# Small ribosomal subunit protein bS20 (rpsT) in Zymomonas mobilis

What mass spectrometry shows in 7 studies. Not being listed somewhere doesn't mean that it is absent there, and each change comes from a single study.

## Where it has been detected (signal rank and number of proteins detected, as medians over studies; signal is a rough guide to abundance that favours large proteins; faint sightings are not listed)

* cultured cells [#200 of 1500 (7 studies, 130 to 400)]

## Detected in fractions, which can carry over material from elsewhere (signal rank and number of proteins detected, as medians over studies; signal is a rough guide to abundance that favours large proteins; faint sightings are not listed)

* cultured cells, culture medium [#240 of 1200 (1 study)]

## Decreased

* 0.15 M isobutanol vs untreated minimal medium [Zymomonas mobilis ZM4 cultures grown anaerobically]: 1.8-fold (n=4)